# Homeobox protein YOX1 (YOX1) in Saccharomyces cerevisiae

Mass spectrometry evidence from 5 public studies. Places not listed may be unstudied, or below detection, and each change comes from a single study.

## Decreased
• nocodazole mitotic arrest (90 min) vs early S-phase (30 min) after release from G1, in W303 Saccharomyces cerevisiae cells synchronized in G1 with alpha factor and released: 1.7x (n=3)

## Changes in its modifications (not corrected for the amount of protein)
• S144 phosphorylation (P34161): nitrogen starvation vs exponential growth, wild type, in Saccharomyces cerevisiae wild-type cells grown in synthetic dextrose complete medium: 5.3x lower (n=6)
• S184 phosphorylation (P34161): nocodazole mitotic arrest (90 min) vs early S-phase (30 min) after release from G1, in W303 Saccharomyces cerevisiae cells synchronized in G1 with alpha factor and released: 1.7x lower (n=3)
• S302 phosphorylation (P34161): rapamycin for 1 h vs untreated, in npr1 deletion cells, in Saccharomyces cerevisiae cells grown in synthetic dextrose complete medium: 1.7x lower (n=3)
• S302 phosphorylation (P34161): nocodazole mitotic arrest (90 min) vs early S-phase (30 min) after release from G1, in W303 Saccharomyces cerevisiae cells synchronized in G1 with alpha factor and released: 2.8x lower (n=3)
• S302 phosphorylation (P34161): starvation vs exponential growth, in Saccharomyces cerevisiae BY4741 cells: quantified only in Exponential (n=2)
• S340 phosphorylation (P34161): rapamycin for 1 h vs untreated, in npr1 deletion cells, in Saccharomyces cerevisiae cells grown in synthetic dextrose complete medium: 1.5x lower (n=3)
• S340 phosphorylation (P34161): nitrogen starvation vs exponential growth, wild type, in Saccharomyces cerevisiae wild-type cells grown in synthetic dextrose complete medium: 3.6x lower (n=6)
• S344 phosphorylation (P34161): nocodazole mitotic arrest (90 min) vs early S-phase (30 min) after release from G1, in W303 Saccharomyces cerevisiae cells synchronized in G1 with alpha factor and released: 2.5x lower (n=3)
• S344 phosphorylation (P34161): PKA inhibitor vs untreated, in exponential growth, in Saccharomyces cerevisiae cells grown in SD medium: 3.2x lower (n=3)
• S344 phosphorylation (P34161): 8 days of starvation vs exponential growth, both untreated, in Saccharomyces cerevisiae cells grown in SD medium: quantified only in exponential untreated (n=3)
• S344 phosphorylation (P34161): nitrogen starvation vs exponential growth, wild type, in Saccharomyces cerevisiae wild-type cells grown in synthetic dextrose complete medium: 1.7x lower (n=6)
• S344 phosphorylation (P34161): starvation vs exponential growth, in Saccharomyces cerevisiae BY4741 cells: quantified only in Exponential (n=2)
• S35 phosphorylation (P34161): nocodazole mitotic arrest (90 min) vs early S-phase (30 min) after release from G1, in W303 Saccharomyces cerevisiae cells synchronized in G1 with alpha factor and released: 2.3x lower (n=3)
• S358 phosphorylation (P34161): nocodazole mitotic arrest (90 min) vs early S-phase (30 min) after release from G1, in W303 Saccharomyces cerevisiae cells synchronized in G1 with alpha factor and released: 2.5x lower (n=3)
• S358 phosphorylation (P34161): nitrogen starvation vs exponential growth, wild type, in Saccharomyces cerevisiae wild-type cells grown in synthetic dextrose complete medium: 1.6x lower (n=6)
• S58 phosphorylation (P34161): rapamycin for 1 h vs untreated, in npr1 deletion cells, in Saccharomyces cerevisiae cells grown in synthetic dextrose complete medium: 1.9x higher (n=3)
• S58 phosphorylation (P34161): nocodazole mitotic arrest (90 min) vs early S-phase (30 min) after release from G1, in W303 Saccharomyces cerevisiae cells synchronized in G1 with alpha factor and released: 2.6x lower (n=3)
• S58 phosphorylation (P34161): nitrogen starvation vs exponential growth, wild type, in Saccharomyces cerevisiae wild-type cells grown in synthetic dextrose complete medium: 3.6x higher (n=6)
• S61 phosphorylation (P34161): nocodazole mitotic arrest (90 min) vs early S-phase (30 min) after release from G1, in W303 Saccharomyces cerevisiae cells synchronized in G1 with alpha factor and released: 1.9x lower (n=3)
• T132 phosphorylation (P34161): nitrogen starvation vs exponential growth, wild type, in Saccharomyces cerevisiae wild-type cells grown in synthetic dextrose complete medium: 5.5x lower (n=6)
• T303 phosphorylation (P34161): nocodazole mitotic arrest (90 min) vs early S-phase (30 min) after release from G1, in W303 Saccharomyces cerevisiae cells synchronized in G1 with alpha factor and released: 1.6x lower (n=3)
• T303 phosphorylation (P34161): nitrogen starvation vs exponential growth, wild type, in Saccharomyces cerevisiae wild-type cells grown in synthetic dextrose complete medium: 2.9x lower (n=6)
• T322 phosphorylation (P34161): nitrogen starvation vs exponential growth, wild type, in Saccharomyces cerevisiae wild-type cells grown in synthetic dextrose complete medium: 2x lower (n=6)
• T324 phosphorylation (P34161): nitrogen starvation vs exponential growth, wild type, in Saccharomyces cerevisiae wild-type cells grown in synthetic dextrose complete medium: 2x lower (n=6)